# Os03g0851100 (Elongation factor Tu), Oryza sativa

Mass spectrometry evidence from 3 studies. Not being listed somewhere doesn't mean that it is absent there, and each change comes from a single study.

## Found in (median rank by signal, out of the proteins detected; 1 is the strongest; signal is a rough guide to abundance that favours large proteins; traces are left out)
cultured cells; no. 84 of 1900 (1 study)
seedling; no. 410 of 4200 (1 study)
seed; no. 630 of 6000 (1 study)

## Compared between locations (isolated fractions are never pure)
Oryza sativa; seed vs leaf: 1.7-fold lower (n=3)